Title: Effect of (p)ppGpp deficiency on the proteome of glucokinase-deficient Bacteroides thetaiotaomicron (rows 1–160 of 320)

Bacteroides thetaiotaomicron VPI-5482 lacking the glucokinase RokA was compared with a strain that lacks RokA and also cannot synthesize the alarmone (p)ppGpp (ppGpp0). (p)ppGpp is made by RelA/SpoT-family GTP pyrophosphokinases and drives the stringent response to nutrient limitation.

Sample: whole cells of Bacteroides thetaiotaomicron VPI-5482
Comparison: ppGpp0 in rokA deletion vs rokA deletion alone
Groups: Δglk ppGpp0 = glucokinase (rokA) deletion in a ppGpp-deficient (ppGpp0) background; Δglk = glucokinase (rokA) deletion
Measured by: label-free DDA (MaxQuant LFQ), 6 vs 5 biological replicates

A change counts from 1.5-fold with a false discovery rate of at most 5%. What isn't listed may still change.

Of 2227 proteins compared, 90 were higher and 230 lower in “Δglk ppGpp0” than in “Δglk”.

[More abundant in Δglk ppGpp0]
BT_1552 (SusC homolog): 9.1-fold, 6/6 agree; BT_3519 (SusC homolog): 5.2-fold, 6/6 agree; BT_2380 (Putative oxidoreductase): 5-fold, 6/6 agree; BT_1070 (PAPS_reduct domain-containing protein): 4.7-fold, 6/6 agree; BT_1820 (Pyruvate dehydrogenase): 3.5-fold, 6/6 agree; BT_4738 (Formate acetyltransferase (EC 2.3.1.54) (Pyruvate formate-lyase)): 3.3-fold, 6/6 agree; BT_4754 (Cytosine-specific methyltransferase (EC 2.1.1.37)): 3.2-fold, 6/6 agree; BT_0439 (SusC homolog): 2.5-fold, 6/6 agree; BT_1758 (Glucose/galactose transporter): 2.5-fold, 6/6 agree; BT_3332 (SusC homolog): 2.5-fold, 6/6 agree; BT_3854 (SusC homolog): 2.2-fold, 6/6 agree; BT_1051 (Beta-hexosaminidase): 2.2-fold, 6/6 agree; BT_3604 (SusC homolog): 2.1-fold, 6/6 agree; metK (S-adenosylmethionine synthase): 2.1-fold, 6/6 agree; BT_0776 (DUF362 domain-containing protein): 2.1-fold, 5/6 agree; BT_1036 (Coagulation factor 5/8 type, C-terminal): 2-fold, 5/6 agree; BT_3413 (DUF5723 domain-containing protein): 2-fold, 6/6 agree; BT_2364 (SusC homolog): 2-fold, 5/6 agree; BT_1856 (DUF4784_N domain-containing protein): 2-fold, 6/6 agree.
BT_4038 (SusD homolog): 2-fold, 6/6 agree; BT_4040 (Putative galactose oxidase): 2-fold, 6/6 agree; BT_3961 (DUF4302 domain-containing protein): 2-fold, 6/6 agree; BT_1553 (SusD homolog): 1.9-fold, 6/6 agree; BT_3958 (SusC homolog): 1.9-fold, 5/6 agree; BT_3933 (Chorismate mutase/prephenate dehydratase (TyrA)): 1.9-fold, 6/6 agree; BT_3026 (Glycosylhydrolase, putative xylanase): 1.9-fold, 5/6 agree; BT_2806 (SusD homolog): 1.9-fold, 6/6 agree; BT_4039 (SusC homolog): 1.8-fold, 6/6 agree; BT_2401 (Threonine synthase (EC 4.2.3.1)): 1.8-fold, 6/6 agree; bioD (ATP-dependent dethiobiotin synthetase BioD (EC 6.3.3.3) (DTB synthetase) (DTBS) (Dethiobiotin synthase)): 1.8-fold, 6/6 agree; BT_2403 (Aspartokinase/homoserine dehydrogenase): 1.8-fold, 6/6 agree; BT_4715 (Non-specific DNA-binding protein Dps): 1.8-fold, 6/6 agree; BT_1583 (Thioredoxin domain-containing protein): 1.8-fold, 6/6 agree; BT_0525 (Outer membrane protein): 1.8-fold, 5/6 agree; BT_4719 (NigD-like protein): 1.8-fold, 6/6 agree; BT_1040 (SusC homolog): 1.8-fold, 5/6 agree; BT_4453 (6-carboxy-5,6,7,8-tetrahydropterin synthase (EC 4.-.-.-)): 1.8-fold, 6/6 agree; BT_1762 (SusD homolog): 1.8-fold, 6/6 agree.
BT_2791 (Uracil phosphoribosyltransferase): 1.8-fold, 6/6 agree; folD (Bifunctional protein FolD): 1.7-fold, 6/6 agree; kduI1 (4-deoxy-L-threo-5-hexosulose-uronate ketol-isomerase 1): 1.7-fold, 6/6 agree; BT_0502 (TonB-dependent outer membrane receptor): 1.7-fold, 6/6 agree; BT_0975 (ThrE domain-containing protein): 1.7-fold, 6/6 agree; BT_2402 (Phosphoglycerate mutase): 1.7-fold, 6/6 agree; BT_1760 (Glycoside hydrolase family 32): 1.7-fold, 6/6 agree; BT_3959 (SusD homolog): 1.7-fold, 5/6 agree; BT_3329 (DUF4988 domain-containing protein): 1.7-fold, 6/6 agree; BT_1763 (SusC homolog): 1.7-fold, 5/6 agree; rnz (Ribonuclease Z): 1.7-fold, 6/6 agree; bioB (Biotin biosynthesis bifunctional protein BioAB): 1.7-fold, 6/6 agree; BT_2257 (Lipoprotein, putative): 1.7-fold, 6/6 agree; BT_0442 (Glycerophosphoryl diester phosphodiesterase): 1.7-fold, 5/5 agree; BT_1761 (DUF4960 domain-containing protein): 1.7-fold, 6/6 agree; BT_0644 (Pyruvate, phosphate dikinase (EC 2.7.9.1)): 1.7-fold, 6/6 agree; BT_2170 (Lipoprotein): 1.7-fold, 6/6 agree; BT_2805 (SusC homolog): 1.7-fold, 6/6 agree; BT_3648 (Putative modulator of DNA gyrase): 1.7-fold, 6/6 agree.
BT_3856 (DUF3823 domain-containing protein): 1.6-fold, 6/6 agree; BT_0926 (ABC-type transport, permease protein): 1.6-fold, 5/6 agree; BT_3654 (Beta-galactosidase): 1.6-fold, 6/6 agree; BT_1045 (Concanavalin A-like lectin/glucanase): 1.6-fold, 6/6 agree; BT_4186 (DUF4861 domain-containing protein): 1.6-fold, 6/6 agree; BT_3855 (SusD homolog): 1.6-fold, 6/6 agree; ettA (Energy-dependent translational throttle protein EttA (EC 3.6.1.-) (Translational regulatory factor EttA)): 1.6-fold, 6/6 agree; BT_1077 (Putative aspartate aminotransferase): 1.6-fold, 6/6 agree; BT_1242 (ABC transporter ATP-binding protein): 1.6-fold, 6/6 agree; BT_0924 (S-layer domain containing protein): 1.6-fold, 6/6 agree; BT_4178 (Two-component system sensor histidine kinase/response regulator, hybrid (One-component system)): 1.6-fold, 6/6 agree; BT_1737 (Putative secreted protein): 1.6-fold, 6/6 agree; BT_2230 (DNA polymerase III subunit alpha (EC 2.7.7.7)): 1.6-fold, 6/6 agree; BT_0701 (Putative ATPase/kinase): 1.6-fold, 6/6 agree; BT_2146 (4-alpha-glucanotransferase (EC 2.4.1.25) (Amylomaltase) (Disproportionating enzyme)): 1.6-fold, 6/6 agree; atpA (V-type ATP synthase alpha chain (EC 7.1.2.2) (V-ATPase subunit A)): 1.6-fold, 6/6 agree; BT_1043 (SusD homolog): 1.6-fold, 5/6 agree; BT_1039 (SusD homolog): 1.6-fold, 5/6 agree; BT_4598 (NYN domain-containing protein): 1.6-fold, 5/5 agree.
BT_3665 (Alpha-L-fucosidase): 1.6-fold, 6/6 agree; BT_3602 (DUF5018 domain-containing protein): 1.6-fold, 6/6 agree; BT_1069 (ParB domain-containing protein): 1.6-fold, 6/6 agree.

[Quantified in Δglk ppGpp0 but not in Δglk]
BT_0441 (Putative chitobiase): 6/6 replicates.

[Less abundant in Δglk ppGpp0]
BT_2658 (Fimbrillin_C domain-containing protein): 27-fold, 4/4 agree; BT_3998 (GTP pyrophosphokinase): 22-fold, 5/5 agree; BT_0700 (GTP pyrophosphokinase): 19-fold, 2/2 agree; BT_0854 (DNA methylase): 8.4-fold, 6/6 agree; BT_4688 (Transporter): 7.4-fold, 6/6 agree; BT_4689 (Pullulanase): 6.9-fold, 6/6 agree; BT_3223 (OMP_b-brl domain-containing protein): 6.8-fold, 3/3 agree; BT_1667 (Antitoxin): 5.7-fold, 6/6 agree; BT_3736 (YtxH domain-containing protein): 4.6-fold, 6/6 agree; BT_3769 (DUF4890 domain-containing protein): 4.5-fold, 6/6 agree; BT_1986 (ribose-5-phosphate isomerase (EC 5.3.1.6)): 3.8-fold, 6/6 agree; BT_4649 (DUF4890 domain-containing protein): 3.3-fold, 6/6 agree; BT_2317 (Fimbrillin family protein): 3.2-fold, 2/2 agree; BT_0736 (Uncharacterized transporter BT_0736): 3-fold, 6/6 agree; BT_2083 (Lipocalin-like domain-containing protein): 2.9-fold, 6/6 agree; BT_3737 (YtxH domain-containing protein): 2.8-fold, 6/6 agree; BT_0957 (Putative transport-related membrane protein): 2.8-fold, 6/6 agree; BT_0565 (Putative heat shock protein): 2.8-fold, 5/6 agree; BT_1887 (Putative RNA-binding protein rbpA): 2.7-fold, 6/6 agree; BT_3242 (Substrate import-associated zinc metallohydrolase lipoprotein): 2.7-fold, 5/5 agree; BT_0785a (Integrase): 2.7-fold, 6/6 agree.
msrA (Peptide methionine sulfoxide reductase MsrB (EC 1.8.4.12) (Peptide-methionine (R)-S-oxide reductase)]): 2.7-fold, 6/6 agree; BT_4676 (Putative periplasmic protein): 2.7-fold, 6/6 agree; BT_1324 (Phosphate-binding protein): 2.7-fold, 5/5 agree; BT_1435 (YtxH domain-containing protein): 2.6-fold, 6/6 agree; BT_4493 (Putative sugar nucleotide epimerase): 2.6-fold, 6/6 agree; grpE (Protein GrpE): 2.6-fold, 6/6 agree; BT_0735 (Aspartate decarboxylase AsdA): 2.6-fold, 6/6 agree; BT_0680 (Cation efflux system protein czcA): 2.6-fold, 5/6 agree; BT_0313 (Flavodoxin): 2.5-fold, 6/6 agree; BT_1792 (Putative cell surface protein): 2.5-fold, 5/5 agree; BT_0532 (Anthranilate synthase component I): 2.5-fold, 6/6 agree; BT_0656 (RHS repeat protein): 2.5-fold, 6/6 agree; BT_1623 (Putative membrane protein): 2.5-fold, 6/6 agree; BT_3240 (SusC homolog): 2.4-fold, 6/6 agree; BT_1218 (Abasic site processing protein (EC 3.4.-.-)): 2.4-fold, 6/6 agree; BT_0132 (Alpha-glucosidase, putative): 2.4-fold, 6/6 agree; BT_4455 (Oxidoreductase, putative glycolate oxidase): 2.4-fold, 6/6 agree; BT_4500 (Fimbrillin family protein): 2.3-fold, 6/6 agree; BT_1927 (Lipoprotein): 2.3-fold, 6/6 agree; BT_4494 (N-acetyltransferase domain-containing protein): 2.3-fold, 6/6 agree; greA (Transcription elongation factor GreA (Transcript cleavage factor GreA)): 2.3-fold, 6/6 agree.
BT_3241 (SusD homolog): 2.3-fold, 6/6 agree; BT_2554 (Putative DNA-binding protein): 2.3-fold, 6/6 agree; hcp (Hydroxylamine reductase): 2.3-fold, 6/6 agree; BT_2388 (ATP-binding protein): 2.3-fold, 5/6 agree; BT_4404 (SusC homolog): 2.3-fold, 5/5 agree; BT_4457 (LUD_dom domain-containing protein): 2.3-fold, 6/6 agree; BT_1914 (Thioredoxin): 2.3-fold, 6/6 agree; BT_3235 (BACON domain-containing protein): 2.3-fold, 3/3 agree; BT_1085 (Putative lipoprotein): 2.2-fold, 6/6 agree; BT_3734 (Oxidoreductase): 2.2-fold, 6/6 agree; BT_0219 (Thioredoxin C-2): 2.2-fold, 5/6 agree; BT_0311 (Dihydrolipoamide acetyltransferase component of pyruvate dehydrogenase complex (EC 2.3.1.-)): 2.2-fold, 6/6 agree; BT_2568 (Putative sugar transporter): 2.2-fold, 6/6 agree; BT_2071 (Isocitrate dehydrogenase): 2.2-fold, 6/6 agree; BT_3243 (DUF4987 domain-containing protein): 2.2-fold, 5/5 agree; BT_1831 (YkuD domain-containing protein): 2.2-fold, 6/6 agree; BT_0319 (SusD/RagB family nutrient-binding outer membrane lipoprotein): 2.2-fold, 6/6 agree; BT_4690 (Alpha-amylase): 2.2-fold, 6/6 agree; BT_0324 (DUF4252 domain-containing protein): 2.2-fold, 2/2 agree; BT_2070 (Citrate synthase): 2.2-fold, 6/6 agree; BT_3874 (DUF4488 domain-containing protein): 2.1-fold, 4/4 agree.
BT_3823 (Putative bacterioferritin-related protein): 2.1-fold, 6/6 agree; BT_4336 (Thioredoxin reductase (EC 1.8.1.9)): 2.1-fold, 6/6 agree; BT_2451 (Putative pyrogenic exotoxin B): 2.1-fold, 6/6 agree; BT_0784 (Putative RNA-binding protein): 2.1-fold, 6/6 agree; glsA (Glutaminase): 2.1-fold, 6/6 agree; BT_0312 (2-oxoisovalerate dehydrogenase beta subunit): 2.1-fold, 6/6 agree; BT_0317 (SusC homolog): 2.1-fold, 6/6 agree; BT_3977 (TonB-dependent receptor domain protein): 2.1-fold, 4/4 agree; BT_1512 (Cell surface protein): 2.1-fold, 6/6 agree; BT_2072 (Aconitate hydratase A (EC 4.2.1.3) (Iron-responsive protein-like) (RNA-binding protein)): 2.1-fold, 6/6 agree; BT_0318 (SusD homolog): 2.1-fold, 6/6 agree; gpmA2 (2,3-bisphosphoglycerate-dependent phosphoglycerate mutase 2): 2.1-fold, 6/6 agree; BT_0956 (ABC transporter permease): 2.1-fold, 6/6 agree; BT_1383 (Oxidoreductase, aldo/keto reductase): 2.1-fold, 6/6 agree; BT_0584 (Putative outer membrane protein): 2.1-fold, 6/6 agree; BT_4456 (Putative electron transport protein): 2.1-fold, 6/6 agree; BT_0955 (HlyD_D23 domain-containing protein): 2.1-fold, 6/6 agree.

Both GTP pyrophosphokinases (BT_0700 and BT_3998) are about 20-fold lower, as expected. Many proteins that are strongly induced when glucokinase is lost are lower here, including the fimbrillin BT_2658, the transporter BT_4688 and the pullulanase BT_4689. Much of the list therefore reflects a weaker response to glucokinase loss in cells without (p)ppGpp, rather than the effect of (p)ppGpp alone.